Title: Signal peptidase complex catalytic subunit SEC11 (sec11a), Danio rerio

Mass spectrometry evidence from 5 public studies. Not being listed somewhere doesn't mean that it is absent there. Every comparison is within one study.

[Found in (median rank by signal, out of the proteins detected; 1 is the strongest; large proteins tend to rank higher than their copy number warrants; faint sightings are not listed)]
* PAC2 cells  rank 760 of 6400 (1 study)
* endothelial cells  rank 650 of 2000 (1 study)
* larval trunk  rank 2500 of 5700 (1 study)
* atrium  rank 2800 of 5300 (1 study)
* sperm  rank 3000 of 4700 (1 study)
* ventricle  rank 3300 of 5000 (1 study)